## lonp-2, Lon protease homolog 2, peroxisomal in Caenorhabditis elegans

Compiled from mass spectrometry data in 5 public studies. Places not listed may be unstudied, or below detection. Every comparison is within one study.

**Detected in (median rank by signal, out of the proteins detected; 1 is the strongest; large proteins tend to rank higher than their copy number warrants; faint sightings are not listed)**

whole animal [rank 2400 of 4300 (1 study)]
whole body [rank 2800 of 5300 (2 studies, 2600 to 3100)]
L4 larva [rank 3200 of 6000 (1 study)]
young adult [rank 3000 of 5400 (1 study)]

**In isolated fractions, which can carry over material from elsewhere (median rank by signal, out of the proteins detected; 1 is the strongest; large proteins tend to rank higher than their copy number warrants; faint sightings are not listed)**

L4 larva, mitochondria [rank 1500 of 5900 (1 study)]

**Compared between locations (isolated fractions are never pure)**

gonad vs intestine, tissue pooled from five worms [Caenorhabditis elegans]: quantified only in intestine, 5 worms (n=4)